Title: Phenylpropiolic acid

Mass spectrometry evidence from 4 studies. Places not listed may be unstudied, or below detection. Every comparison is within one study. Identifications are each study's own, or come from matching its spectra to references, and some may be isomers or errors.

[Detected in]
- saliva (Homo sapiens); 1 study
- A-498 cells (Homo sapiens); 1 study
- UMRC-2 cells (Homo sapiens); 1 study
- UMRC-6 cells (Homo sapiens); 1 study
- cecal contents (Mus musculus with Anaerostipes sp.); 1 study
- cecal contents (Mus musculus with Citrobacter portucalensis); 1 study
- feces (Mus musculus with Anaerostipes sp.); 1 study
- feces (Mus musculus with Citrobacter portucalensis); 1 study

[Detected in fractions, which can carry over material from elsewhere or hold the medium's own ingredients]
- cardiac fibroblasts, culture medium (Homo sapiens); 1 study

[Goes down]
- conventional microbiota vs germ-free, in cecal contents of adult male Swiss Webster mice: 44× (n=3)